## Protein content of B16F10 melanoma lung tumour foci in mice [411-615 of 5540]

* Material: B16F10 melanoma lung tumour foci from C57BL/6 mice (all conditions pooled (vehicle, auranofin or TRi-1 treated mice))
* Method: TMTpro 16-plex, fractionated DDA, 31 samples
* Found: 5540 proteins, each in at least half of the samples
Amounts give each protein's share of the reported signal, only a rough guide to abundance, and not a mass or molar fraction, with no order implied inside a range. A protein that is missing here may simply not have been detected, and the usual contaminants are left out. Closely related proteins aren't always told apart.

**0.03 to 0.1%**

| gene name | description |
| --- | --- |
| Acat1 | Acetyl-CoA acetyltransferase, mitochondrial |
| Aco1 | Cytoplasmic aconitate hydratase |
| Acta2/Actg2 | Actin, aortic smooth muscle |
| Actn1 | Alpha-actinin-1 |
| Adh1 | Alcohol dehydrogenase 1 |
| Akr1b8 | Aldose reductase-related protein 2 |
| Aldh1l1 | Cytosolic 10-formyltetrahydrofolate dehydrogenase |
| Aldh4a1 | Delta-1-pyrroline-5-carboxylate dehydrogenase, mitochondrial |
| Aldh9a1 | 4-trimethylaminobutyraldehyde dehydrogenase |
| Anp32a | Acidic leucine-rich nuclear phosphoprotein 32 family member A |
| Ap3b1 | AP-3 complex subunit beta-1 |
| Apoa1 | Apolipoprotein A-I |
| Apoe | Apolipoprotein E |
| Arhgdia | Rho GDP-dissociation inhibitor 1 |
| Arhgdib | Rho GDP-dissociation inhibitor 2 |
| Arhgef2 | Rho guanine nucleotide exchange factor 2 |
| Arpc4 | Actin-related protein 2/3 complex subunit 4 |
| Atp1b3 | Sodium/potassium-transporting ATPase subunit beta-3 |
| Bpnt1 | 3'(2'),5'-bisphosphate nucleotidase 1 |
| Bzw1 | eIF5-mimic protein 2 |
| Ca2 | Carbonic anhydrase 2 |
| Capn2 | Calpain-2 catalytic subunit |
| Capza2 | F-actin-capping protein subunit alpha-2 |
| Cat | Catalase |
| Cd36 | Platelet glycoprotein 4 |
| Cdk2 | Cyclin-dependent kinase 2 |
| Ckap4 | Cytoskeleton-associated protein 4 |
| Cndp2 | Cytosolic non-specific dipeptidase |
| Cnn3 | Calponin-3 |
| Col4a1 | Collagen alpha-1(IV) chain |
| Col4a2 | Collagen alpha-2(IV) chain |
| Col6a2 | Collagen alpha-2(VI) chain |
| Copb1 | Coatomer subunit beta |
| Copg1 | Coatomer subunit gamma-1 |
| Coro1b | Coronin-1B |
| Coro1c | Coronin-1C |
| Csrp1 | Cysteine and glycine-rich protein 1 |
| Ctnnb1 | Catenin beta-1 |
| Ctsa | Lysosomal protective protein |
| Ctsb | Cathepsin B |
| Ctsd | Cathepsin D |
| Cttn | Src substrate cortactin |
| Cyfip1 | Cytoplasmic FMR1-interacting protein 1 |
| Dct | L-dopachrome tautomerase |
| Dctn1 | Dynactin subunit 1 |
| Ddost | Dolichyl-diphosphooligosaccharide--protein glycosyltransferase 48 kDa subunit |
| Ddx1 | ATP-dependent RNA helicase DDX1 |
| Des | Desmin |
| Dhrs1 | Dehydrogenase/reductase SDR family member 1 |
| Dlat | Dihydrolipoyllysine-residue acetyltransferase component of pyruvate dehydrogenase complex, mitochondrial |
| Dld | Dihydrolipoyl dehydrogenase, mitochondrial |
| Dnm1l | Dynamin-1-like protein |
| Dpep1 | Dipeptidase 1 |
| Eef1d | Elongation factor 1-delta |
| Eftud2 | 116 kDa U5 small nuclear ribonucleoprotein component |
| Eif2s1 | Eukaryotic translation initiation factor 2 subunit 1 |
| Eif3l | Eukaryotic translation initiation factor 3 subunit L |
| Eif4a3 | Eukaryotic initiation factor 4A-III |
| Emilin1 | EMILIN-1 |
| Eps8 | Epidermal growth factor receptor kinase substrate 8 |
| Erap1 | Endoplasmic reticulum aminopeptidase 1 |
| Erp44 | Endoplasmic reticulum resident protein 44 |
| Fbln5 | Fibulin-5 |
| Fgb | Fibrinogen beta chain |
| Fgg | Fibrinogen gamma chain |
| Ftl1 | Ferritin light chain 1 |
| G3bp1 | Ras GTPase-activating protein-binding protein 1 |
| Gart | Trifunctional purine biosynthetic protein adenosine-3 |
| Gbp3 | Guanylate-binding protein 3 |
| Gfpt1 | Glutamine--fructose-6-phosphate aminotransferase [isomerizing] 1 |
| Gimap4 | GTPase IMAP family member 4 |
| Glo1 | Lactoylglutathione lyase |
| Gnb2 | Guanine nucleotide-binding protein G(I)/G(S)/G(T) subunit beta-2 |
| Gspt1 | Eukaryotic peptide chain release factor GTP-binding subunit ERF3A |
| Gstm2 | Glutathione S-transferase Mu 2 |
| Gyg1 | Glycogenin-1 |
| H1-2 | Histone H1.2 |
| H1-5 | Histone H1.5 |
| Hk2 | Hexokinase-2 |
| Hnrnpa0 | Heterogeneous nuclear ribonucleoprotein A0 |
| Hnrnpab | Heterogeneous nuclear ribonucleoprotein A/B |
| Hnrnpf | Heterogeneous nuclear ribonucleoprotein F |
| Hnrnpul2 | Heterogeneous nuclear ribonucleoprotein U-like protein 2 |
| Hpx | Hemopexin |
| Hsd17b4 | Peroxisomal multifunctional enzyme type 2 |
| Iars1 | Isoleucine--tRNA ligase, cytoplasmic |
| Ipo5 | Importin-5 |
| Itgb2 | Integrin beta-2 |
| Ivd | Isovaleryl-CoA dehydrogenase, mitochondrial |
| Lama4 | Laminin subunit alpha-4 |
| Lamb1 | Laminin subunit beta-1 |
| Lamc2 | Laminin subunit gamma-2 |
| Lasp1 | LIM and SH3 domain protein 1 |
| Lgals3bp | Galectin-3-binding protein |
| Lima1 | LIM domain and actin-binding protein 1 |
| Lmnb2 | Lamin-B2 |
| Lonp1 | Lon protease homolog, mitochondrial |
| Lrp1 | Prolow-density lipoprotein receptor-related protein 1 |
| Lyz2 | Lysozyme C-2 |
| Macroh2a1 | Core histone macro-H2A.1 |
| Map4 | Microtubule-associated protein 4 |
| Mapk3 | Mitogen-activated protein kinase 3 |
| Matr3 | Matrin-3 |
| Mcm5 | DNA replication licensing factor MCM5 |
| Mtco2 | Cytochrome c oxidase subunit 2 |
| Naa15 | N-alpha-acetyltransferase 15, NatA auxiliary subunit |
| Ndufab1 | Acyl carrier protein, mitochondrial |
| Ndufs1 | NADH-ubiquinone oxidoreductase 75 kDa subunit, mitochondrial |
| Ndufv1 | NADH dehydrogenase [ubiquinone] flavoprotein 1, mitochondrial |
| Nedd4 | E3 ubiquitin-protein ligase NEDD4 |
| Nop56 | Nucleolar protein 56 |
| Npnt | Nephronectin |
| Nsf | Vesicle-fusing ATPase |
| Nudc | Nuclear migration protein nudC |
| Numa1 | Nuclear mitotic apparatus protein 1 |
| Paics | Bifunctional phosphoribosylaminoimidazole carboxylase/phosphoribosylaminoimidazole succinocarboxamide synthetase |
| Pcbp1 | Poly(rC)-binding protein 1 |
| Pcna | Proliferating cell nuclear antigen |
| Pdlim1 | PDZ and LIM domain protein 1 |
| Phb1 | Prohibitin 1 |
| Pitpna | Phosphatidylinositol transfer protein alpha isoform |
| Plin3 | Perilipin-3 |
| Plvap | Plasmalemma vesicle-associated protein |
| Podxl | Podocalyxin |
| Por | NADPH--cytochrome P450 reductase |
| Postn | Periostin |
| Ppa1 | Inorganic pyrophosphatase |
| Prdx5 | Peroxiredoxin-5, mitochondrial |
| Prelp | Prolargin |
| Prep | Prolyl endopeptidase |
| Prkar1a | cAMP-dependent protein kinase type I-alpha regulatory subunit |
| Prkcsh | Glucosidase 2 subunit beta |
| Prpf8 | Pre-mRNA-processing-splicing factor 8 |
| Psma1 | Proteasome subunit alpha type-1 |
| Psma4 | Proteasome subunit alpha type-4 |
| Psma5 | Proteasome subunit alpha type-5 |
| Psma6 | Proteasome subunit alpha type-6 |
| Psmb8 | Proteasome subunit beta type-8 |
| Psmc3 | 26S proteasome regulatory subunit 6A |
| Psmc4 | 26S proteasome regulatory subunit 6B |
| Psmc6 | 26S proteasome regulatory subunit 10B |
| Psmd1 | 26S proteasome non-ATPase regulatory subunit 1 |
| Psmd3 | 26S proteasome non-ATPase regulatory subunit 3 |
| Psmd8 | 26S proteasome non-ATPase regulatory subunit 8 |
| Ptges3 | Prostaglandin E synthase 3 |
| Ptpn6 | Tyrosine-protein phosphatase non-receptor type 6 |
| Pura | Transcriptional activator protein Pur-alpha |
| Purb | Transcriptional regulator protein Pur-beta |
| Pxn | Paxillin |
| Pygb | Glycogen phosphorylase, brain form |
| Ran | GTP-binding nuclear protein Ran |
| Rap1b | Ras-related protein Rap-1b |
| Rbbp4 | Histone-binding protein RBBP4 |
| Rdx | Radixin |
| Rnh1 | Ribonuclease inhibitor |
| Rpl10a | Large ribosomal subunit protein uL1 |
| Rpl19 | Large ribosomal subunit protein eL19 |
| Rpl23a | Large ribosomal subunit protein uL23 |
| Rpl31 | Large ribosomal subunit protein eL31 |
| Rpl34 | Large ribosomal subunit protein eL34 |
| Rplp0 | Large ribosomal subunit protein uL10 |
| Rps10 | Small ribosomal subunit protein eS10 |
| Rps19 | Small ribosomal subunit protein eS19 |
| Rps25 | Small ribosomal subunit protein eS25 |
| Rps6 | Small ribosomal subunit protein eS6 |
| Ruvbl2 | RuvB-like 2 |
| S100a8 | Protein S100-A8 |
| Sacm1l | Phosphatidylinositol-3-phosphatase SAC1 |
| Scgb1a1 | Uteroglobin |
| Scly | Selenocysteine lyase |
| Scpep1 | Retinoid-inducible serine carboxypeptidase |
| Sdhb | Succinate dehydrogenase [ubiquinone] iron-sulfur subunit, mitochondrial |
| Sec14l2 | SEC14-like protein 2 |
| Sec23b | Protein transport protein Sec23B |
| Septin7 | Septin-7 |
| Serpina1d | Alpha-1-antitrypsin 1-4 |
| Serpina3k | Serine protease inhibitor A3K |
| Serpinb6 | Serpin B6 |
| Sf3b1 | Splicing factor 3B subunit 1 |
| Sftpb | Pulmonary surfactant-associated protein B |
| Slc3a2 | Amino acid transporter heavy chain SLC3A2 |
| Smarca5 | SWI/SNF-related matrix-associated actin-dependent regulator of chromatin subfamily A member 5 |
| Sod2 | Superoxide dismutase [Mn], mitochondrial |
| Spr | Sepiapterin reductase |
| Srsf1 | Serine/arginine-rich splicing factor 1 |
| St13 | Hsc70-interacting protein |
| Tap1 | Antigen peptide transporter 1 |
| Tapbp | Tapasin |
| Tmod3 | Tropomodulin-3 |
| Tmpo | Lamina-associated polypeptide 2, isoforms alpha/zeta |
| Tpm3 | Tropomyosin alpha-3 chain |
| Tpm4 | Tropomyosin alpha-4 chain |
| Tppp3 | Tubulin polymerization-promoting protein family member 3 |
| Tpr | Nucleoprotein TPR |
| Txnrd1 | Thioredoxin reductase 1, cytoplasmic |
| Uba2 | SUMO-activating enzyme subunit 2 |
| Ubr4 | E3 ubiquitin-protein ligase UBR4 |
| Uqcrq | Cytochrome b-c1 complex subunit 8 |
| Usp5 | Ubiquitin carboxyl-terminal hydrolase 5 |
| Usp9x | Ubiquitin carboxyl-terminal hydrolase 9X |
| Vars1 | Valine--tRNA ligase |
| Vdac3 | Non-selective voltage-gated ion channel VDAC3 |
| Vps35 | Vacuolar protein sorting-associated protein 35 |
| Vwa5a | von Willebrand factor A domain-containing protein 5A |
| Ywhag | 14-3-3 protein gamma |